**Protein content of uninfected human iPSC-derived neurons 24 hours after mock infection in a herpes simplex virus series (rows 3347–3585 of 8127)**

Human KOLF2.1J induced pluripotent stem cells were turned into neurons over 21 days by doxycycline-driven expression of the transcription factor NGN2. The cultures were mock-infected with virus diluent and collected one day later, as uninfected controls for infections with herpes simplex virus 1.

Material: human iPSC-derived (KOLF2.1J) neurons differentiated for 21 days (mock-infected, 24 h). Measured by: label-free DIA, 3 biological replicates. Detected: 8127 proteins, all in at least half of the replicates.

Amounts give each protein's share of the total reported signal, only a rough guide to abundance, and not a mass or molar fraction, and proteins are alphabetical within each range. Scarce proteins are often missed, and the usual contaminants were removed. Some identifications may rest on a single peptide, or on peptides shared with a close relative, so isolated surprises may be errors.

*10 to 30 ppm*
symbol	description
ABCB10	ATP-binding cassette sub-family B member 10, mitochondrial
ABCD1	ATP-binding cassette sub-family D member 1
ABCD3	ATP-binding cassette sub-family D member 3
ABLIM2	Actin-binding LIM protein 2
ADCYAP1R1	Pituitary adenylate cyclase-activating polypeptide type I receptor
ADGRL3	Adhesion G protein-coupled receptor L3
AKAP9	A-kinase anchor protein 9
AKT3	RAC-gamma serine/threonine-protein kinase
ALAD	Delta-aminolevulinic acid dehydratase
ALS2	Alsin
ANKHD1/ANKRD17	Ankyrin repeat and KH domain-containing protein 1
ANKRD44/ANKRD28	Serine/threonine-protein phosphatase 6 regulatory ankyrin repeat subunit B
ANKRD50	Ankyrin repeat domain-containing protein 50
ANXA4	Annexin A4
AQR	RNA helicase aquarius
ARHGAP17	Rho GTPase-activating protein 17
ARHGEF10L	Rho guanine nucleotide exchange factor 10-like protein
ARID1B	AT-rich interactive domain-containing protein 1B
ARPIN	Arpin
ATE1	Arginyl-tRNA--protein transferase 1
ATP2C1	Calcium-transporting ATPase type 2C member 1
ATP6V1F	V-type proton ATPase subunit F
ATRX	Transcriptional regulator ATRX
AUP1	Lipid droplet-regulating VLDL assembly factor AUP1
BABAM1	BRISC and BRCA1-A complex member 1
BCCIP	BRCA2 and CDKN1A-interacting protein
BDH2	Dehydrogenase/reductase SDR family member 6
BDNF	Neurotrophic factor BDNF precursor form
BMS1	Ribosome biogenesis protein BMS1 homolog
BRD4	Bromodomain-containing protein 4
BTAF1	TATA-binding protein-associated factor 172
C2CD2L	Phospholipid transfer protein C2CD2L
CAPN7	Calpain-7
CBARP	Voltage-dependent calcium channel beta subunit-associated regulatory protein
CCDC127	Coiled-coil domain-containing protein 127
CCDC93	Coiled-coil domain-containing protein 93
CD63	CD63 antigen
CDC23	Cell division cycle protein 23 homolog
CDK12	Cyclin-dependent kinase 12
CDKN2AIP	CDKN2A-interacting protein
CELSR3	Cadherin EGF LAG seven-pass G-type receptor 3
CFDP1	Craniofacial development protein 1
CHCHD6	MICOS complex subunit MIC25
CHD7	Chromodomain-helicase-DNA-binding protein 7
CHD8	Chromodomain-helicase-DNA-binding protein 8
CLDND1	Claudin domain-containing protein 1
CNOT10	CCR4-NOT transcription complex subunit 10
CNR1	Cannabinoid receptor 1
CNTNAP5	Contactin-associated protein-like 5
CSRP1	Cysteine and glycine-rich protein 1
CTSL	Procathepsin L
DACH1	Dachshund homolog 1
DCP1A	mRNA-decapping enzyme 1A
DCUN1D5	DCN1-like protein 5
DERL2	Derlin-2
DESI1	Desumoylating isopeptidase 1
DGLUCY	D-glutamate cyclase, mitochondrial
DHRS4/DHRS4L1	Dehydrogenase/reductase SDR family member 4
DHRS7B	Dehydrogenase/reductase SDR family member 7B
DNAJC9	DnaJ homolog subfamily C member 9
DNPH1	5-hydroxymethyl-dUMP N-hydrolase
EEA1	Early endosome antigen 1
EHBP1	EH domain-binding protein 1
EIPR1	EARP and GARP complex-interacting protein 1
EPHA6/EPHA5/EPHA3	Ephrin type-A receptor 6
ERC2	ERC protein 2
ERLEC1	Endoplasmic reticulum lectin 1
ESYT2	Extended synaptotagmin-2
ETFDH	Electron transfer flavoprotein-ubiquinone oxidoreductase, mitochondrial
EVI5L	EVI5-like protein
FAT3	Protocadherin Fat 3
FBXL15	F-box/LRR-repeat protein 15
FBXO30	F-box only protein 30
FKBP10	Peptidyl-prolyl cis-trans isomerase FKBP10
FMN2	Formin-2
FNBP1	Formin-binding protein 1
FUNDC2	FUN14 domain-containing protein 2
GABRB3	Gamma-aminobutyric acid receptor subunit beta-3
GALNT16	Polypeptide N-acetylgalactosaminyltransferase 16
GAN	Gigaxonin
GDE1	Glycerophosphodiester phosphodiesterase 1
GGT7	Glutathione hydrolase 7
GIGYF2	GRB10-interacting GYF protein 2
GNB4	Guanine nucleotide-binding protein subunit beta-4
GOLGA7/GOLGA7B	Golgin subfamily A member 7
GTF3C4	General transcription factor 3C polypeptide 4
GTPBP3	5-taurinomethyluridine-[tRNA] synthase subunit GTPB3, mitochondrial
GUCY1B1	Guanylate cyclase soluble subunit beta-1
HCN3/HCN1/HCN4	Potassium/sodium hyperpolarization-activated cyclic nucleotide-gated channel 3
HECW2	E3 ubiquitin-protein ligase HECW2
HERC1	Probable E3 ubiquitin-protein ligase HERC1
HOMER1	Homer protein homolog 1
HPF1	Histone PARylation factor 1
INTS3	Integrator complex subunit 3
IPO13	Importin-13
IQGAP1	Ras GTPase-activating-like protein IQGAP1
ITM2C	Integral membrane protein 2C
JAM3	Junctional adhesion molecule C
KDELR2	ER lumen protein-retaining receptor 2
KLHL22	Kelch-like protein 22
LIPA	Lysosomal acid lipase/cholesteryl ester hydrolase
LPCAT3	Lysophospholipid acyltransferase 5
LRRC20	Leucine-rich repeat-containing protein 20
LRRC4	Leucine-rich repeat-containing protein 4
LYPLAL1	Lysophospholipase-like protein 1
LZIC	Protein LZIC
MAL2	Protein MAL2
MAPK9	Mitogen-activated protein kinase 9
MAPKAPK5	MAP kinase-activated protein kinase 5
MCCC1	Methylcrotonoyl-CoA carboxylase subunit alpha, mitochondrial
METTL3	N(6)-adenosine-methyltransferase catalytic subunit METTL3
MFN1	Mitofusin-1
MICOS13	MICOS complex subunit MIC13
MOSPD2	Motile sperm domain-containing protein 2
MPI	Mannose-6-phosphate isomerase
MRPL10	Large ribosomal subunit protein uL10m
MRPS18A	Large ribosomal subunit protein mL66
MT-ATP8	ATP synthase F(0) complex subunit 8
MTIF2	Translation initiation factor IF-2, mitochondrial
MYCBP2	E3 ubiquitin-protein ligase MYCBP2
NAA20	N-alpha-acetyltransferase 20
NAPRT	Nicotinate phosphoribosyltransferase
NOC2L	Nucleolar complex protein 2 homolog
NOP9	Nucleolar protein 9
NOSIP	Nitric oxide synthase-interacting protein
NR2F6	Nuclear receptor subfamily 2 group F member 6
NT5C3A	Cytosolic 5'-nucleotidase 3A
NT5DC1	5'-nucleotidase domain-containing protein 1
NUBPL	Iron-sulfur cluster transfer protein NUBPL
NUDCD2	NudC domain-containing protein 2
NUP37	Nucleoporin Nup37
OGDHL	2-oxoglutarate dehydrogenase-like, mitochondrial
OGFR	Opioid growth factor receptor
OSBPL2	Oxysterol-binding protein-related protein 2
OSBPL5	Oxysterol-binding protein-related protein 5
OTULIN	Ubiquitin thioesterase otulin
OVCA2	Esterase OVCA2
PAAF1	Proteasomal ATPase-associated factor 1
PCID2	PCI domain-containing protein 2
PEX5	Peroxisomal targeting signal 1 receptor
PFKFB4	6-phosphofructo-2-kinase/fructose-2,6-bisphosphatase 4
PHACTR4	Phosphatase and actin regulator 4
PIK3CA	Phosphatidylinositol 4,5-bisphosphate 3-kinase catalytic subunit alpha isoform
PIP4P1	Type 1 phosphatidylinositol 4,5-bisphosphate 4-phosphatase
PLCB3	1-phosphatidylinositol 4,5-bisphosphate phosphodiesterase beta-3
PLRG1	Pleiotropic regulator 1
PNPLA6	Patatin-like phospholipase domain-containing protein 6
POLDIP3	Polymerase delta-interacting protein 3
POU3F2	POU domain, class 3, transcription factor 2
PPFIA1	Liprin-alpha-1
PPP1R12A	Protein phosphatase 1 regulatory subunit 12A
PPP1R1A	Protein phosphatase 1 regulatory subunit 1A
PPP4R3A	Serine/threonine-protein phosphatase 4 regulatory subunit 3A
PPP6R1	Serine/threonine-protein phosphatase 6 regulatory subunit 1
PRRC1	Protein PRRC1
PSME2	Proteasome activator complex subunit 2
PSMG1	Proteasome assembly chaperone 1
PTGR2	Prostaglandin reductase 2
PTGR3	Prostaglandin reductase 3
PTK7	Inactive tyrosine-protein kinase 7
RABGAP1L	Rab GTPase-activating protein 1-like
RABGEF1	Rab5 GDP/GTP exchange factor
RAF1	RAF proto-oncogene serine/threonine-protein kinase
RASGRP2	RAS guanyl-releasing protein 2
RBBP7	Histone-binding protein RBBP7
RBM10/RBM5	RNA-binding protein 10
RBM5	RNA-binding protein 5
RBX1	E3 ubiquitin-protein ligase RBX1
RCL1	RNA 3'-terminal phosphate cyclase-like protein
RCOR2	REST corepressor 2
RETSAT	All-trans-retinol 13,14-reductase
REXO2	Oligoribonuclease, mitochondrial
RFC3	Replication factor C subunit 3
RGS12	Regulator of G-protein signaling 12
RIMBP2	RIMS-binding protein 2
RIMOC1	RAB7A-interacting MON1-CCZ1 complex subunit 1
RIOK3	Serine/threonine-protein kinase RIO3
RNASEH2A	Ribonuclease H2 subunit A
RNF2	E3 ubiquitin-protein ligase RING2
RPS6KA1	Ribosomal protein S6 kinase alpha-1
RRS1	Ribosome biogenesis regulatory protein homolog
RTN4IP1	NAD(P)H oxidoreductase RTN4IP1, mitochondrial
SCLY	Selenocysteine lyase
SCO2	Protein SCO2 homolog, mitochondrial
SDK1	Protein sidekick-1
SEC16A	Protein transport protein Sec16A
SELENOI	Ethanolaminephosphotransferase 1
SERINC3	Serine incorporator 3
SERPINI1	Neuroserpin
SETMAR	Histone-lysine N-methyltransferase SETMAR
SIN3A	Paired amphipathic helix protein Sin3a
SLAIN2	SLAIN motif-containing protein 2
SLC12A7	Solute carrier family 12 member 7
SLC23A2	Solute carrier family 23 member 2
SLC25A17	Peroxisomal membrane protein PMP34
SLTM	SAFB-like transcription modulator
SMARCE1	SWI/SNF-related matrix-associated actin-dependent regulator of chromatin subfamily E member 1
SNF8	Vacuolar-sorting protein SNF8
SPHK2	Sphingosine kinase 2
STX5	Syntaxin-5
SYNE2	Nesprin-2
SYT13	Synaptotagmin-13
TAMM41	Phosphatidate cytidylyltransferase, mitochondrial
TBL2	Transducin beta-like protein 2
TBL3	Transducin beta-like protein 3
TENM2	Teneurin-2
THOC1	THO complex subunit 1
TMEM128	Transmembrane protein 128
TMEM41B	Transmembrane protein 41B
TMEM87A	Transmembrane protein 87A
TMTC4	Protein O-mannosyl-transferase TMTC4
TOR1A	Torsin-1A
TOR2A	Prosalusin
TPRG1L	Tumor protein p63-regulated gene 1-like protein
TPRKB	EKC/KEOPS complex subunit TPRKB
TRAPPC11	Trafficking protein particle complex subunit 11
TRAPPC12	Trafficking protein particle complex subunit 12
TSC1	Hamartin
TTC28	Tetratricopeptide repeat protein 28
TTL	Tubulin--tyrosine ligase
UBE2G1	Ubiquitin-conjugating enzyme E2 G1
UBE4A	Ubiquitin conjugation factor E4 A
UCKL1	Uridine-cytidine kinase-like 1
UPF3B	Regulator of nonsense transcripts 3B
USP4	Ubiquitin carboxyl-terminal hydrolase 4
VASP	Vasodilator-stimulated phosphoprotein
VCAN	Versican core protein
VIRMA	Protein virilizer homolog
VPS35L	VPS35 endosomal protein-sorting factor-like
WDR11	WD repeat-containing protein 11
WDR36	WD repeat-containing protein 36
WDR45	WD repeat domain phosphoinositide-interacting protein 4
XXYLT1	Xyloside xylosyltransferase 1
YIPF4	Protein YIPF4
YME1L1	ATP-dependent zinc metalloprotease YME1L1
ZFPL1	Zinc finger protein-like 1
ZMYM2	Zinc finger MYM-type protein 2
ZRANB2	Zinc finger Ran-binding domain-containing protein 2
ZZEF1	Zinc finger ZZ-type and EF-hand domain-containing protein 1